## Chlorocebus sabaeus Dedicator of cytokinesis 9 (DOCK9)

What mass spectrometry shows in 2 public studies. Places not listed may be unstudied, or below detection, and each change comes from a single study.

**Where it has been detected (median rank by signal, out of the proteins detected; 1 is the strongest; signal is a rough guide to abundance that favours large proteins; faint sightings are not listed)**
  COS-7 cells — no. 2400 of 7900 (1 study)
  Vero E6 cells (Chlorocebus sabaeus with Severe acute respiratory syndrome coronavirus 2) — no. 2600 of 4300 (1 study)
  Vero E6 cells — no. 2700 of 4000 (1 study)